Title: Prnp, Major prion protein, Mus musculus

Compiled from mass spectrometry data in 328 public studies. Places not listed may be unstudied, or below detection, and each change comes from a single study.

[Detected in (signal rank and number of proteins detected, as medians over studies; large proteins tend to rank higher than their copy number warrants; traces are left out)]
- cerebrospinal fluid — #140 of 1100 (7 studies, 87 to 200)
- small intestine — #690 of 6900 (1 study)
- spinal cord — #580 of 3500 (3 studies, 520 to 2400)
- bronchoalveolar lavage fluid — #440 of 1900 (2 studies, 120 to 750)
- urine — #260 of 580 (3 studies, 160 to 460)
- ventral tegmental area — #750 of 3200 (1 study)
- hippocampus — #840 of 4100 (46 studies, middle half 660 to 1100)
- cortex — #670 of 2500 (5 studies, 310 to 1700)
- hypothalamus — #1100 of 6000 (7 studies, 500 to 3500)
- striatum — #1000 of 5200 (8 studies, middle half 710 to 1500)
- primary neurons — #1400 of 9200 (1 study)
- medial forebrain bundle — #570 of 1500 (1 study)
- reticulocytes — #650 of 1900 (1 study)
- brain — #1100 of 5100 (41 studies, middle half 730 to 1600)
- thalamus — #1100 of 5200 (2 studies, 640 to 1500)
- caudate putamen — #580 of 1500 (1 study)
- spinal cord stem cell cultures — #1400 of 7700 (1 study)
- dentate gyrus — #1000 of 3800 (2 studies, 960 to 1100)
- olfactory bulb — #980 of 3600 (1 study)
- pancreatic islets — #1400 of 7200 (4 studies, 540 to 2700)
- dorsal root ganglion — #1500 of 7900 (3 studies, 1200 to 1800)
- cerebral cortex — #1100 of 4400 (16 studies, middle half 760 to 1400)
- corpus callosum — #1200 of 5100 (2 studies, 1100 to 1300)
- gonadal white adipose tissue — #550 of 1000 (1 study)
- superior mesenteric artery — #840 of 2400 (1 study)
- visceral adipose tissue — #1800 of 8700 (1 study)
- gonadal white adipocytes — #1700 of 7600 (1 study)
- prefrontal cortex — #1500 of 5600 (4 studies, 1100 to 2100)
- mixed forebrain culture — #1100 of 3300 (1 study)
- nucleus accumbens — #820 of 1700 (4 studies, 520 to 2400)
- tenocytes — #1600 of 6200 (1 study)
- subcutaneous adipose tissue — #2000 of 8700 (1 study)
- hippocampal graft (Homo sapiens with Mus musculus) — #1900 of 7600 (1 study)
- circle of Willis — #1400 of 4000 (1 study)
- hippocampal CA pyramidal cell layer — #1400 of 3800 (1 study)
- sciatic nerve — #1600 of 5500 (6 studies, 890 to 2200)
- cerebellum — #1700 of 5500 (9 studies, middle half 1200 to 2700)
- forebrain — #1600 of 4700 (2 studies, 1000 to 2200)
- cultured hippocampal neurons — #1600 of 4400 (1 study)
- retina — #1300 of 3100 (13 studies, middle half 1300 to 1500)
- hippocampal neurons — #2100 of 7300 (2 studies, 630 to 3500)
- GT1-7 cells — #1500 of 3700 (1 study)
- nucleus pulposus — #1600 of 4300 (1 study)
- thoracic aorta — #2300 of 7900 (1 study)
- motor cortex — #1200 of 2100 (1 study)
- dentate gyrus granule cell layer — #1600 of 3700 (1 study)
- MIN6 cells — #2400 of 8300 (1 study)
- cortical neurons — #1900 of 5400 (6 studies, 1000 to 3700)
- gastrocnemius muscle — #1700 of 4100 (3 studies, 880 to 1800)
- podocytes — #2300 of 7400 (1 study)
- natural killer cells — #1800 of 4600 (1 study)
- ovary — #2500 of 7900 (1 study)
- quadriceps muscle — #2000 of 4700 (2 studies, 1900 to 2000)
- medial prefrontal cortex — #1400 of 2400 (1 study)
- gonadal adipose tissue — #2500 of 6400 (1 study)
- peripheral nerve — #1700 of 2900 (1 study)
- pulmonary artery smooth muscle cells — #1500 of 2200 (1 study)
- cerebral microvessels — #1500 of 2300 (1 study)
- large intestine — #2800 of 7300 (1 study)
- muscle — #1900 of 3500 (1 study)
- neural retina — #2600 of 6200 (2 studies, 2000 to 3200)
- epididymal white adipose tissue — #2500 of 5900 (2 studies, 2400 to 2600)
- right ventricle — #2400 of 4900 (1 study)
- cortico-hippocampal neurons — #2100 of 3800 (1 study)
- subcutaneous white adipose tissue — #2700 of 6100 (3 studies, 2100 to 2900)
- intestine — #3100 of 7800 (2 studies, 2800 to 3500)
- calvarial osteoblasts — #2500 of 4800 (1 study)
- colon — #3100 of 7500 (5 studies, 1700 to 5400)
- paw skin — #3000 of 6900 (2 studies, 2600 to 3400)
- heart — #2400 of 4600 (19 studies, middle half 2200 to 3000)
- skin fibroblasts — #2700 of 5400 (1 study)
- stomach — #3300 of 7700 (3 studies, 2000 to 3700)
- cardiomyocytes — #2900 of 5800 (2 studies, 2500 to 3200)
- embryonic fibroblasts — #3000 of 6400 (10 studies, middle half 2300 to 3600)
- lung fibroblasts — #3200 of 7100 (1 study)
- skeletal muscle — #2600 of 4600 (5 studies, 1400 to 4800)
- brain endothelial cells — #2100 of 3100 (1 study)
- diaphragm — #3100 of 6100 (1 study)
- left ventricle — #2800 of 5100 (2 studies, 2100 to 3500)
- NIH-3T3 cells — #2900 of 5300 (2 studies, 2100 to 3700)
- induced regulatory T cells — #2500 of 3800 (1 study)
- frontal cortex — #2600 of 4000 (2 studies, 940 to 4200)
- pericytes — #3000 of 5000 (1 study)
- Neuro-2a cells — #3500 of 6900 (3 studies, 1700 to 3800)
- cancer-associated fibroblasts — #3200 of 5500 (1 study)
- cardiac outflow tract — #3400 of 6200 (1 study)
- astrocytes — #3600 of 6800 (2 studies, 2100 to 5100)
- lung tumor — #3000 of 4400 (1 study)
- cultured microglia — #3800 of 7000 (1 study)
- ML-1 cells — #3800 of 7000 (1 study)
- soleus muscle — #3100 of 4900 (4 studies, 1400 to 3400)
- spinal cord neural stem cells — #3300 of 5400 (1 study)
- microglia — #3600 of 6000 (2 studies, 3300 to 3900)
- brown adipose tissue — #3700 of 6000 (3 studies, 2700 to 4200)
- lung — #4100 of 7400 (6 studies, 3400 to 5800)
- proximal colon — #3700 of 5900 (1 study)
- fibroblasts — #4400 of 7900 (1 study)
- heart left ventricle — #3600 of 5100 (1 study)
- mammary xenograft tumor (Homo sapiens with Mus musculus) — #4600 of 8100 (1 study)
- hepatoma cells — #5000 of 8600 (1 study)
- spleen — #5000 of 8500 (4 studies, 3800 to 5700)
- intestinal epithelial cells — #4700 of 7300 (1 study)
- thymus — #5000 of 8000 (1 study)
- kidney — #4800 of 7000 (2 studies, 4500 to 5100)

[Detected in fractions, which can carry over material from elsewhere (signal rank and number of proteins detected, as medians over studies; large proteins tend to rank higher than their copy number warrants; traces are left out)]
- GT1-7 cells, light organelle pellet — #220 of 3500 (1 study)
- cerebral cortex, synaptosomes — #370 of 8100 (1 study)
- dermal fibroblasts, extracellular matrix — #67 of 250 (1 study)
- brain and spinal cord, myelin — #280 of 4400 (1 study)
- embryonic fibroblasts, cell surface — #100 of 570 (1 study)
- keratinocytes, culture medium — #90 of 330 (1 study)
- hippocampus, synaptic membranes — #290 of 2900 (1 study)
- spinal cord, insoluble fraction — #350 of 3800 (1 study)
- brain, myelin — #180 of 1000 (3 studies, 160 to 300)
- prefrontal cortex, synaptic membranes — #350 of 3100 (1 study)
- blood plasma, extracellular vesicles — #260 of 1500 (1 study)
- cerebral cortex, cytosol — #660 of 8200 (1 study)
- induced regulatory T cells, cell surface — #380 of 2400 (1 study)
- GT1-7 cells, mitochondria — #480 of 3400 (1 study)
- hippocampus, cytosol — #740 of 7800 (1 study)
- striatum, synaptic membranes — #460 of 2700 (2 studies, 410 to 500)
- sciatic nerve, myelin — #280 of 1000 (1 study)
- cerebral cortex, synaptoneurosomes — #860 of 8600 (1 study)
- brain, extracellular vesicles — #460 of 2100 (3 studies, 180 to 500)
- synaptosomes — #550 of 3000 (1 study)
- cerebellum, synaptic membranes — #560 of 3000 (1 study)
- hippocampus, synaptosomes — #570 of 3000 (3 studies, 280 to 580)
- hippocampus, FACS-sorted mossy fiber synaptosomes — #540 of 2400 (1 study)
- striatum, synaptosomes — #1000 of 7800 (1 study)
- cortical neuron neurites, neurites — #790 of 4500 (1 study)
- inferior colliculus, synaptosome-enriched P2 fraction — #830 of 4700 (1 study)
- cortical neuron soma, soma — #970 of 5800 (1 study)
- small intestinal epithelial cells, membranes — #1000 of 6400 (1 study)
- brain, synaptoneurosomes — #870 of 4300 (1 study)
- 9091 pancreatic cancer cells, culture medium — #730 of 2700 (1 study)
- astrocytes, culture medium — #870 of 3400 (1 study)
- gonadal white adipocytes, culture medium — #1300 of 6900 (1 study)
- brain, mitochondria — #860 of 3100 (1 study)
- frontal cortex, synaptosomes — #880 of 3100 (1 study)

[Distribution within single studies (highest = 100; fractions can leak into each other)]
- brain 100, kidney 10, liver 5
- hippocampus 100, cerebral cortex 86, cerebellum 37
- brain 100, kidney 9, liver 8
- brain 100, subcutaneous white adipose tissue 29, gonadal adipose tissue 22, large intestine 20, down to kidney 4
- dorsal spinal cord 100, sciatic nerve 86, dorsal root ganglion 44, paw skin 18

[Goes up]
- secreted proteins in concentrated culture supernatant of mouse 9091 pancreatic cancer cells | trametinib plus nintedanib (3 days) vs untreated | 2× (n=3)
- secreted proteins in concentrated culture supernatant of mouse 9091 pancreatic cancer cells | trametinib plus nintedanib (7 days) vs untreated | 3× (n=3)
- membrane fraction of bone marrow cells from INR leukemic mice co-cultured with bone marrow endothelial cells | Compound 27 Elovl1 inhibitor (7 days) vs vehicle | 1.9× (n=3)
- brain of C57BL/6J mice | 4 weeks vs 1 week of age | 2.2× (n=9)
- brown adipose tissue of mice | Emc3 knockout vs floxed control | 2.8× (n=3)
- conditioned serum-free medium of differentiated C2C12 myotubes | insulin (10 nM, 6 h) vs untreated | 2.4× (n=5)
- decellularized extracellular matrix of colon from mice | DSS colitis day 10 vs healthy | 2.6× (n=5)
- mouse embryonic fibroblasts and early iPSC colonies during reprogramming with Yamanaka factors | CYLD-deficient vs wild-type, day 3 of reprogramming | 3× (n=3)
- mouse EPP2 pancreatic cancer cells with doxycycline-induced Cas9 | Elp3 knockout vs control, both with 50 nM rapamycin | 1.7× (n=5)
- mouse EPP2 pancreatic cancer cells with doxycycline-induced Cas9 | 50 nM rapamycin (40 h) vs DMSO in Elp3 knockout cells | 1.6× (n=5)
- heart tissue of mice | heterozygous Chchd10 mutant knock-in vs wild type | 1.4× (n=4)
- NP-40 soluble fraction of left ventricles of 14-17 week old mice | Rbm20 P635L knock-in vs wild type | 1.4× (n=6)
- NP-40 soluble fraction of left ventricles of 14-17 week old mice | Rbm20 R636Q knock-in vs wild type | 1.5× (n=6)
- inguinal white adipose tissue of adult male C57BL/6J mice | high-fat diet-induced obesity vs chow-fed control | 2× (n=5)
- liver of male C57BL/6 mice | CCl4 vs olive oil control | 1.3× (n=3)
- quiescent primary lung fibroblasts from mice, grown to confluence in culture | 32 °C vs 37 °C, both in 350 mOsm/l medium | 1.6× (n=2)
- cultured primary mouse mast cells | IL-4 vs untreated | 4.3× (n=4)
- cultured primary mouse mast cells | IgE and IL-4 vs untreated | 5.1× (n=4)
- cultured primary mouse mast cells | IL-4 and IL-33 vs untreated | 3.8× (n=4)
- cultured primary mouse mast cells | IgE, IL-4 and IL-33 vs untreated | 3.6× (n=4)
- polysome fraction from neocortex of CD-1 mice | E17 vs E15.5 | 2× (n=3)
- murine T cells | hypoxia vs normoxia, wild type | 2.6× (n=4)

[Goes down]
- amniotic fluid of mouse fetuses | day 17 vs day 15 | 3.5× (n=3)
- splenic CD23+ B cells from mice, purified and stimulated in vitro | TLR9 ligand added vs none, in wild-type B cells stimulated with anti-IgM and anti-CD40 | 1.3× (n=4)
- splenic CD23+ B cells from mice, purified and stimulated in vitro | TLR9 ligand added vs none, in Rock1 knockout B cells stimulated with anti-IgM and anti-CD40 | 1.3× (n=4)
- tibial bone marrow of adult male C57BL/6JCrl mice | adenine-induced chronic kidney disease vs control diet, both vehicle-treated | 1.7× (n=5)
- mouse cytotoxic T lymphocytes (CD8+ effector T cells) expanded in culture | anti-CD3 restimulation (4.5 h) vs IL-2 maintained unstimulated, both untreated | 2× (n=4)
- mouse embryonic fibroblasts and early iPSC colonies during reprogramming with Yamanaka factors | day 3 vs day 0 of reprogramming, wild-type | 4.5× (n=3)
- mouse embryonic fibroblasts and early iPSC colonies during reprogramming with Yamanaka factors | day 3 vs day 0 of reprogramming, CYLD-deficient | 2.6× (n=3)
- mouse embryonic fibroblasts with non-phosphorylatable eIF2α (S51A, A/A) | 200 nM halofuginone (5 h) vs untreated, in eIF2α A/A cells | 1.3× (n=2)
- cranial motor neurons induced from mouse embryonic stem cells | cyclopiazonic acid (36 h) vs untreated | 2× (n=2)
- medium conditioned for 24 h by gonadal white adipose tissue adipocytes from high-fat-diet-fed mice | medium from Atg7 knockout adipocytes vs medium from wild type adipocytes, both on high-fat diet | 2.8× (n=4)
- pancreatic islets of female mice | beta-cell Vps41 knockout vs floxed control | 2.3× (n=3)
- striatum of mice | R6/2 vs non-carrier, both with astrocyte-targeted ZFP | 2.1× (n=3)

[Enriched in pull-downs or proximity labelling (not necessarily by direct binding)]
- cerebellum homogenates of 5-week-old mice | photosensitizer compound 2 vs control compound | quantified only in photosensitizer (n=3)
- biotin-labeled proteins enriched from mouse cerebellum after in vivo photo-proximity labeling with GRID2 nanobody Nb381-DBF and labeling reagent 2 | light irradiation (100 mA) vs no light | quantified only in light 100 mA (n=2)
- biotin-labeled proteins enriched from mouse cerebellum after in vivo photo-proximity labeling with GRID2 nanobody Nb381-DBF and labeling reagent 2 | light irradiation (50 mA) vs 0 mA | quantified only in light 50 mA (n=2)
- biotin-labeled proteins enriched from mouse cerebellum after in vivo photo-proximity labeling with GRID2 nanobody Nb381-DBF and labeling reagent 3 (Hyd-PEG4-dBt) | light irradiation (100 mA) vs no light | 6× (n=2)
- biotin-labeled proteins enriched from mouse cerebellum after in vivo photo-proximity labeling with GRID2 nanobody Nb381-DBF and labeling reagent 3 (Hyd-PEG4-dBt) | light irradiation (50 mA) vs no light | 5.4× (n=2)
- primary hippocampal neurons from wild-type neonatal mice cultured to DIV12, biotinylated by antibody-guided proximity labeling | anti-IgLON5 antibody-induced IgLON5 cluster proximity labeling vs control IgG labeling | 23× (n=4)

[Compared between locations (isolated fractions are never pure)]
- extracellular vesicles from mouse 4T1 breast cancer cells | MoVes vs small EVs | 2.1× lower (n=3)
- Mus musculus | isolated brain endothelial cells vs full brain tissue | 5.9× lower (n=4)
- Mus musculus synaptic membranes | cerebellum vs hippocampus, males | 1.9× lower (n=4)
- Mus musculus | dorsal spinal cord vs dorsal root ganglia | 2.3× higher (n=6)
- Mus musculus | kidney vs brain | 10× lower (n=2)
- Mus musculus | kidney vs brain | 11× lower (n=2)
- Mus musculus | liver vs brain | 18× lower (n=2)
- Mus musculus | liver vs brain | 13× lower (n=2)